Zea mays LOC100283329, Succinate--CoA ligase

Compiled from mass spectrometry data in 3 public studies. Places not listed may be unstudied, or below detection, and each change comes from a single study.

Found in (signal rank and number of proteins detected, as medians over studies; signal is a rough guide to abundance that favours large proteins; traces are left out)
• root (Zea mays with Herbaspirillum seropedicae) — rank 180 of 1000 (1 study)
• leaf — rank 400 of 1500 (1 study)

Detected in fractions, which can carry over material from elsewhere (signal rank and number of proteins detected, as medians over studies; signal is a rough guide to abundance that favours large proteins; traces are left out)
• root, soluble fraction — rank 220 of 1100 (1 study)